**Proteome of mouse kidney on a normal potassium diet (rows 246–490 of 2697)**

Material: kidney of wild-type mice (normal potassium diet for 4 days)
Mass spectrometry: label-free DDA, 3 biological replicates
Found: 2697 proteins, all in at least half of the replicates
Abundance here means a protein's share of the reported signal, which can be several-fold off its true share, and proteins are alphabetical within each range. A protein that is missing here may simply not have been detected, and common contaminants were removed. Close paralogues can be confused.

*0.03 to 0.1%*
Abcd3, ATP-binding cassette sub-family D member 3 [P55096]
Abcg2, Broad substrate specificity ATP-binding cassette transporter ABCG2 [Q7TMS5]
Acaa1b, 3-ketoacyl-CoA thiolase B, peroxisomal [Q8VCH0]
Acad10, Acyl-CoA dehydrogenase family member 10 [Q8K370]
Acad11, Acyl-CoA dehydrogenase family member 11 [Q80XL6]
Acad9, Complex I assembly factor ACAD9, mitochondrial [Q8JZN5]
Acadsb, Short/branched chain specific acyl-CoA dehydrogenase, mitochondrial [Q9DBL1]
Acat2, Acetyl-CoA acetyltransferase, cytosolic [Q8CAY6]
Acot13, Acyl-coenzyme A thioesterase 13 [Q9CQR4]
Acot2, Acyl-coenzyme A thioesterase 2, mitochondrial [Q9QYR9]
Acox2, Peroxisomal acyl-coenzyme A oxidase 2 [Q9QXD1]
Acox3, Peroxisomal acyl-coenzyme A oxidase 3 [Q9EPL9]
Actr3, Actin-related protein 3 [Q99JY9]
Acy1, Aminoacylase-1 [Q99JW2]
Adh5, Alcohol dehydrogenase class-3 [P28474]
Adhfe1, Hydroxyacid-oxoacid transhydrogenase, mitochondrial [Q8R0N6]
Agxt2, Alanine--glyoxylate aminotransferase 2, mitochondrial [Q3UEG6]
Ak2, Adenylate kinase 2, mitochondrial [Q9WTP6]
Ak3, GTP:AMP phosphotransferase AK3, mitochondrial [Q9WTP7]
Aldh3a2, Aldehyde dehydrogenase family 3 member A2 [P47740]
Aldh5a1, Succinate-semialdehyde dehydrogenase, mitochondrial [Q8BWF0]
Anxa2, Annexin A2 [P07356]
Anxa6, Annexin A6 [P14824]
Ap1b1, AP-1 complex subunit beta-1 [O35643]
Ap2a2, AP-2 complex subunit alpha-2 [P17427]
Apeh, Acylamino-acid-releasing enzyme [Q8R146]
Aqp1, Aquaporin-1 [Q02013]
Arf1, ADP-ribosylation factor 1 [P84078]
Arhgdia, Rho GDP-dissociation inhibitor 1 [Q99PT1]
Atp2a2, Sarcoplasmic/endoplasmic reticulum calcium ATPase 2 [O55143]
Atp5f1d, ATP synthase F(1) complex subunit delta, mitochondrial [Q9D3D9]
Atp5f1e, ATP synthase F(1) complex subunit epsilon, mitochondrial [P56382]
Atp5me, ATP synthase F(0) complex subunit e, mitochondrial [Q06185]
Atp5mf, ATP synthase F(0) complex subunit f, mitochondrial [P56135]
Atp5mk, ATP synthase F(0) complex subunit k, mitochondrial [Q78IK2]
Atp6v0a4, V-type proton ATPase 116 kDa subunit a 4 [Q920R6]
Atp6v1e1, V-type proton ATPase subunit E 1 [P50518]
Atp6v1g1, V-type proton ATPase subunit G 1 [Q9CR51]
Atp6v1h, V-type proton ATPase subunit H [Q8BVE3]
Bcat2, Branched-chain-amino-acid aminotransferase, mitochondrial [O35855]
Bdh1, D-beta-hydroxybutyrate dehydrogenase, mitochondrial [Q80XN0]
Bdh2, Dehydrogenase/reductase SDR family member 6 [Q8JZV9]
C3, Complement C3 [P01027]
Calm3/Calm2/Calm1/…, Calmodulin-3 [P0DP28]
Canx, Calnexin [P35564]
Cda, Cytidine deaminase [P56389]
Ces2c, Acylcarnitine hydrolase [Q91WG0]
Cfl1, Cofilin-1 [P18760]
Chchd3, MICOS complex subunit Mic19 [Q9CRB9]
Ckmt1, Creatine kinase U-type, mitochondrial [P30275]
Clic1, Chloride intracellular channel protein 1 [Q9Z1Q5]
Clybl, Citramalyl-CoA lyase, mitochondrial [Q8R4N0]
Cmbl, Carboxymethylenebutenolidase homolog [Q8R1G2]
Cndp2, Cytosolic non-specific dipeptidase [Q9D1A2]
Copa, Coatomer subunit alpha [Q8CIE6]
Coq9, Ubiquinone biosynthesis protein COQ9, mitochondrial [Q8K1Z0]
Cotl1, Coactosin-like protein [Q9CQI6]
Cox5a, Cytochrome c oxidase subunit 5A, mitochondrial [P12787]
Cox5b, Cytochrome c oxidase subunit 5B, mitochondrial [P19536]
Cox6a1, Cytochrome c oxidase subunit 6A1, mitochondrial [P43024]
Cpt1a, Carnitine O-palmitoyltransferase 1, liver isoform [P97742]
Csad, Cysteine sulfinic acid decarboxylase [Q9DBE0]
Cth, Cystathionine gamma-lyase [Q8VCN5]
Ctnna1, Catenin alpha-1 [P26231]
Ctsb, Cathepsin B [P10605]
Cubn, Cubilin [Q9JLB4]
Cyb5r3, NADH-cytochrome b5 reductase 3 [Q9DCN2]
Dao, D-amino-acid oxidase [P18894]
Dbi, Acyl-CoA-binding protein [P31786]
Dbt, Lipoamide acyltransferase component of branched-chain alpha-keto acid dehydrogenase complex, mitochondrial [P53395]
Ddah1, N(G),N(G)-dimethylarginine dimethylaminohydrolase 1 [Q9CWS0]
Dhrs4, Dehydrogenase/reductase SDR family member 4 [Q99LB2]
Dlat, Dihydrolipoyllysine-residue acetyltransferase component of pyruvate dehydrogenase complex, mitochondrial [Q8BMF4]
Dlst, Dihydrolipoyllysine-residue succinyltransferase component of 2-oxoglutarate dehydrogenase complex, mitochondrial [Q9D2G2]
Dpep1, Dipeptidase 1 [P31428]
Dstn, Destrin [Q9R0P5]
Echdc2, Enoyl-CoA hydratase domain-containing protein 2, mitochondrial [Q3TLP5]
Eci1, Enoyl-CoA delta isomerase 1, mitochondrial [P42125]
Eci2, Enoyl-CoA delta isomerase 2 [Q9WUR2]
Eef1g, Elongation factor 1-gamma [Q9D8N0]
Ehd1, EH domain-containing protein 1 [Q9WVK4]
Eif4a1, Eukaryotic initiation factor 4A-I [P60843]
Eif5a, Eukaryotic translation initiation factor 5A-1 [P63242]
Enpep, Glutamyl aminopeptidase [P16406]
Ethe1, Persulfide dioxygenase ETHE1, mitochondrial [Q9DCM0]
Fabp3, Fatty acid-binding protein, heart [P11404]
Fahd2a, Oxaloacetate tautomerase Fahd2a, mitochondrial [Q3TC72]
Flna, Filamin-A [Q8BTM8]
Fmo1, Flavin-containing monooxygenase 1 [P50285]
Ganab, Neutral alpha-glucosidase AB [Q8BHN3]
Gcdh, Glutaryl-CoA dehydrogenase, mitochondrial [Q60759]
Ggt1, Glutathione hydrolase 1 proenzyme [Q60928]
Glul, Glutamine synthetase [P15105]
Gnai2, Guanine nucleotide-binding protein G(i) subunit alpha-2 [P08752]
Gnb2, Guanine nucleotide-binding protein G(I)/G(S)/G(T) subunit beta-2 [P62880]
Got1, Aspartate aminotransferase, cytoplasmic [P05201]
Grhpr, Glyoxylate reductase/hydroxypyruvate reductase [Q91Z53]
Gsn, Gelsolin [P13020]
Gsr, Glutathione reductase, mitochondrial [P47791]
Gss, Glutathione synthetase [P51855]
Gstm2, Glutathione S-transferase Mu 2 [P15626]
Gstt1, Glutathione S-transferase theta-1 [Q64471]
Gstt2, Glutathione S-transferase theta-2 [Q61133]
H1-2, Histone H1.2 [P15864]
Hagh, Hydroxyacylglutathione hydrolase, mitochondrial [Q99KB8]
Hao2, 2-Hydroxyacid oxidase 2 [Q9NYQ2]
Hibch, 3-hydroxyisobutyryl-CoA hydrolase, mitochondrial [Q8QZS1]
Hint2, Adenosine 5'-monophosphoramidase HINT2 [Q9D0S9]
Hist1h2ap/Hist1h2ao/Hist1h2an/…, Histone H2A type 1-P [C0HKE9]
Hk1, Hexokinase-1 [P17710]
Hmgb1, High mobility group protein B1 [P63158]
Hmgcl, Hydroxymethylglutaryl-CoA lyase, mitochondrial [P38060]
Hnrnpa3, Heterogeneous nuclear ribonucleoprotein A3 [Q8BG05]
Hnrnpk, Heterogeneous nuclear ribonucleoprotein K [P61979]
Hnrnpu, Heterogeneous nuclear ribonucleoprotein U [Q8VEK3]
Hoga1, 4-hydroxy-2-oxoglutarate aldolase, mitochondrial [Q9DCU9]
Hpx, Hemopexin [Q91X72]
Hsd17b10, 3-hydroxyacyl-CoA dehydrogenase type-2 [O08756]
Hsd17b11, Estradiol 17-beta-dehydrogenase 11 [Q9EQ06]
Hsd3b4/Hsd3b5, NADPH-dependent 3-keto-steroid reductase Hsd3b4 [Q61767]
Hspa4, Heat shock 70 kDa protein 4 [Q61316]
Hykk, Hydroxylysine kinase [Q5U5V2]
Idh3g, Isocitrate dehydrogenase [NAD] subunit gamma 1, mitochondrial [P70404]
Iqgap1, Ras GTPase-activating-like protein IQGAP1 [Q9JKF1]
Isoc2a, Isochorismatase domain-containing protein 2A [P85094]
Khk, Ketohexokinase [P97328]
Letm1, Mitochondrial proton/calcium exchanger protein [Q9Z2I0]
Lmna, Prelamin-A/C [P48678]
Lonp1, Lon protease homolog, mitochondrial [Q8CGK3]
Lrpap1, Alpha-2-macroglobulin receptor-associated protein [P55302]
Lrpprc, Leucine-rich PPR motif-containing protein, mitochondrial [Q6PB66]
Lypla1, Acyl-protein thioesterase 1 [P97823]
Lyz2/Lyz1, Lysozyme C-2 [P08905]
Mif, Macrophage migration inhibitory factor [P34884]
Miox, Inositol oxygenase [Q9QXN5]
Mmut, Methylmalonyl-CoA mutase, mitochondrial [P16332]
Mpc2, Mitochondrial pyruvate carrier 2 [Q9D023]
Mpp1, 55 kDa erythrocyte membrane protein [P70290]
Msra, Mitochondrial peptide methionine sulfoxide reductase [Q9D6Y7]
Mtch2, Mitochondrial carrier homolog 2 [Q791V5]
Mug1, Murinoglobulin-1 [P28665]
Myl6, Myosin light polypeptide 6 [Q60605]
Myo1c, Unconventional myosin-Ic [Q9WTI7]
Myo6, Unconventional myosin-VI [Q64331]
Ndufa12, NADH dehydrogenase [ubiquinone] 1 alpha subcomplex subunit 12 [Q7TMF3]
Ndufa13, NADH dehydrogenase [ubiquinone] 1 alpha subcomplex subunit 13 [Q9ERS2]
Ndufa4, Cytochrome c oxidase subunit NDUFA4 [Q62425]
Ndufa5, NADH dehydrogenase [ubiquinone] 1 alpha subcomplex subunit 5 [Q9CPP6]
Ndufa8, NADH dehydrogenase [ubiquinone] 1 alpha subcomplex subunit 8 [Q9DCJ5]
Ndufb10, NADH dehydrogenase [ubiquinone] 1 beta subcomplex subunit 10 [Q9DCS9]
Ndufb4, NADH dehydrogenase [ubiquinone] 1 beta subcomplex subunit 4 [Q9CQC7]
Ndufb9, NADH dehydrogenase [ubiquinone] 1 beta subcomplex subunit 9 [Q9CQJ8]
Ndufs3, NADH dehydrogenase [ubiquinone] iron-sulfur protein 3, mitochondrial [Q9DCT2]
Ndufs5, NADH dehydrogenase [ubiquinone] iron-sulfur protein 5 [Q99LY9]
Ndufs6, NADH dehydrogenase [ubiquinone] iron-sulfur protein 6, mitochondrial [P52503]
Ndufv2, NADH dehydrogenase [ubiquinone] flavoprotein 2, mitochondrial [Q9D6J6]
Nipsnap1, Protein NipSnap homolog 1 [O55125]
Nit2, Omega-amidase NIT2 [Q9JHW2]
Npc2, NPC intracellular cholesterol transporter 2 [Q9Z0J0]
Oat, Ornithine aminotransferase, mitochondrial [P29758]
Opa1, Dynamin-like GTPase OPA1, mitochondrial [P58281]
Oplah, 5-oxoprolinase [Q8K010]
Papss2, Bifunctional 3'-phosphoadenosine 5'-phosphosulfate synthase 2 [O88428]
Park7, Parkinson disease protein 7 homolog [Q99LX0]
Pbld1, Phenazine biosynthesis-like domain-containing protein 1 [Q9DCG6]
Pcbd1, Pterin-4-alpha-carbinolamine dehydratase [P61458]
Pccb, Propionyl-CoA carboxylase beta chain, mitochondrial [Q99MN9]
Pfn1, Profilin-1 [P62962]
Pgd, 6-phosphogluconate dehydrogenase, decarboxylating [Q9DCD0]
Pgm1, Phosphoglucomutase-1 [Q9D0F9]
Phb1, Prohibitin 1 [P67778]
Phb2, Prohibitin-2 [O35129]
Pls1, Plastin-1 [Q3V0K9]
Pls3, Plastin-3 [Q99K51]
Pnp, Purine nucleoside phosphorylase [P23492]
Por, NADPH--cytochrome P450 reductase [P37040]
Ppa2, Inorganic pyrophosphatase 2, mitochondrial [Q91VM9]
Ppib, Peptidyl-prolyl cis-trans isomerase B [P24369]
Prdx2, Peroxiredoxin-2 [Q61171]
Prdx4, Peroxiredoxin-4 [O08807]
Prodh, Proline dehydrogenase 1, mitochondrial [Q9WU79]
Pter, N-acetyltaurine hydrolase [Q60866]
Qdpr, Dihydropteridine reductase [Q8BVI4]
Rab11b, Ras-related protein Rab-11B [P46638]
Rab1a, Ras-related protein Rab-1A [P62821]
Rack1, Small ribosomal subunit protein RACK1 [P68040]
Rdx, Radixin [P26043]
Rhoa, Transforming protein RhoA [Q9QUI0]
Rpl13, Large ribosomal subunit protein eL13 [P47963]
Rpl27, Large ribosomal subunit protein eL27 [P61358]
Rpl3, Large ribosomal subunit protein uL3 [P27659]
Rpl4, Large ribosomal subunit protein uL4 [Q9D8E6]
Rpl5, Large ribosomal subunit protein uL18 [P47962]
Rpl6, Large ribosomal subunit protein eL6 [P47911]
Rpl7, Large ribosomal subunit protein uL30 [P14148]
Rpl7a, Large ribosomal subunit protein eL8 [P12970]
Rplp0, Large ribosomal subunit protein uL10 [P14869]
Rpn1, Dolichyl-diphosphooligosaccharide--protein glycosyltransferase subunit 1 [Q91YQ5]
Rps11, Small ribosomal subunit protein uS17 [P62281]
Rps13, Small ribosomal subunit protein uS15 [P62301]
Rps16, Small ribosomal subunit protein uS9 [P14131]
Rps18, Small ribosomal subunit protein uS13 [P62270]
Rps2, Small ribosomal subunit protein uS5 [P25444]
Rps27a, Ubiquitin-ribosomal protein eS31 fusion protein [P62983]
Rps3, Small ribosomal subunit protein uS3 [P62908]
Rps3a, Small ribosomal subunit protein eS1 [P97351]
Rps4x, Small ribosomal subunit protein eS4 [P62702]
Rps6, Small ribosomal subunit protein eS6 [P62754]
Rps8, Small ribosomal subunit protein eS8 [P62242]
Rps9, Small ribosomal subunit protein uS4 [Q6ZWN5]
Rpsa, Small ribosomal subunit protein uS2 [P14206]
Sdhc, Succinate dehydrogenase cytochrome b560 subunit, mitochondrial [Q9CZB0]
Serpina3k, Serine protease inhibitor A3K [P07759]
Sfxn1, Sideroflexin-1 [Q99JR1]
Slc12a1, Solute carrier family 12 member 1 [P55014]
Slc25a11, Mitochondrial 2-oxoglutarate/malate carrier protein [Q9CR62]
Slc25a12, Electrogenic aspartate/glutamate antiporter SLC25A12, mitochondrial [Q8BH59]
Slc25a13, Electrogenic aspartate/glutamate antiporter SLC25A13, mitochondrial [Q9QXX4]
Slc3a1, Amino acid transporter heavy chain SLC3A1 [Q91WV7]
Slc3a2, Amino acid transporter heavy chain SLC3A2 [P10852]
Slc4a4, Electrogenic sodium bicarbonate cotransporter 1 [O88343]
Slc5a2, Sodium/glucose cotransporter 2 [Q923I7]
Spr, Sepiapterin reductase [Q64105]
Sqor, Sulfide:quinone oxidoreductase, mitochondrial [Q9R112]
Suox, Sulfite oxidase, mitochondrial [Q8R086]
Susd2, Sushi domain-containing protein 2 [Q9DBX3]
Tagln2, Transgelin-2 [Q9WVA4]
Thnsl2, Threonine synthase-like 2 [Q80W22]
Tpm1, Tropomyosin alpha-1 chain [P58771]
Tpm4, Tropomyosin alpha-4 chain [Q6IRU2]
Trap1, Heat shock protein 75 kDa, mitochondrial [Q9CQN1]
Tst, Thiosulfate sulfurtransferase [P52196]
Ttr, Transthyretin [P07309]
Tuba4a, Tubulin alpha-4A chain [P68368]
Txn, Thioredoxin [P10639]
Uba1, Ubiquitin-like modifier-activating enzyme 1 [Q02053]
Ugt3a2, UDP-glucuronosyltransferase 3A2 [Q8JZZ0]
Uqcr10, Cytochrome b-c1 complex subunit 9 [Q8R1I1]
Uqcrq, Cytochrome b-c1 complex subunit 8 [Q9CQ69]
Vcl, Vinculin [Q64727]
Vdac3, Non-selective voltage-gated ion channel VDAC3 [Q60931]
Vim, Vimentin [P20152]
Wdr1, WD repeat-containing protein 1 [O88342]
Xylb, Xylulose kinase [Q3TNA1]
Ywhae, 14-3-3 protein epsilon [P62259]